**Cobetia sp. OBi1 cell metabolites with homarine added to glucose**

Glucose-grown Cobetia sp. OBi1 cells were resuspended for one hour in glucose seawater medium with ammonium, with or without a small additional amount of homarine. Homarine (N-methylpicolinic acid) is a phytoplankton osmolyte. Bacteria carrying the hom operon degrade it via N-methylglutamate to glutamate.

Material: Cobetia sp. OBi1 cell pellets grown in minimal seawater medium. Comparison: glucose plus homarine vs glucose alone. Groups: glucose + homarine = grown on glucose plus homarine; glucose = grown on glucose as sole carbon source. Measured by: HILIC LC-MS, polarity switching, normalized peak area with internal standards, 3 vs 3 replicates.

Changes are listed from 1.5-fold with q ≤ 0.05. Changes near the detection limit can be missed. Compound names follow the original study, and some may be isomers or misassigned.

Of 5 compounds tested, 4 were higher and none lower in “glucose + homarine” than in “glucose”.

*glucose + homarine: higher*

| compound | fold change | replicates agreeing |
| --- | --- | --- |
| Homarine | 9400× | 3/3 |
| N-Methylglutamic acid | 4.7× | 3/3 |
| Glutamic acid | 3.5× | 3/3 |
| Glutamine | 2.9× | 3/3 |

Besides the accumulation of homarine itself, N-methylglutamate, glutamate and glutamine all rise about three- to five-fold, consistent with homarine carbon and nitrogen entering the glutamate pool even when glucose is available.